== Vitis vinifera Putative thaumatin-like protein (Tl1) ==

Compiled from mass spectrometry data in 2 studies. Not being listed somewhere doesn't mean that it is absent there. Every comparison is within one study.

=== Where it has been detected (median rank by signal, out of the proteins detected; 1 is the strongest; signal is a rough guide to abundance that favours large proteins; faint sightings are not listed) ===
- berry skin (Vitis vinifera with Vitis berlandieri with Vitis riparia)	#34 of 1000 (1 study)
- berry skin	#64 of 1000 (1 study)
- leaf	#410 of 2300 (1 study)
- leaf (Vitis vinifera with Grapevine red blotch virus)	#540 of 2400 (1 study)
- leaf petiole	#1600 of 3900 (1 study)
- leaf petiole (Vitis vinifera with Grapevine red blotch virus)	#1800 of 4000 (1 study)